KLHL2 – Kelch-like protein 2, Homo sapiens

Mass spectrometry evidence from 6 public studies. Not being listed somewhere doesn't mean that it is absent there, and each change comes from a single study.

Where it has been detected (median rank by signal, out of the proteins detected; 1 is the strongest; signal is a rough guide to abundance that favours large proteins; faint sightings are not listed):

- PSN1 cells — no. 5400 of 8900 (1 study)
- iPSC-derived dopaminergic neurons — no. 5900 of 8800 (1 study)

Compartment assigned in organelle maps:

- cytosol — NCI-H2009 cells

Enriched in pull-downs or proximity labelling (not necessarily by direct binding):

- p62 pull-down vs IgG control, untreated cells [anti-p62 immunoprecipitates from human A549 cells vs IgG control immunoprecipitates from human A549 cells]: 27× (n=4)
- RPAP3 BioID vs EGFP BioID, with FBS [streptavidin pull-downs of BioID-labelled proteins from human Flp-In T-REx 293 cells]: 3.9× (n=3)
- UXT BioID vs EGFP BioID, with FBS [streptavidin pull-downs of BioID-labelled proteins from human Flp-In T-REx 293 cells]: 9.6× (n=3)
- 3D spheres enriched for cancer stem cells vs adherent 2D culture [primary high-grade serous ovarian cancer cells derived from patient ascites and cultured ex vivo]: 4.2× (n=10)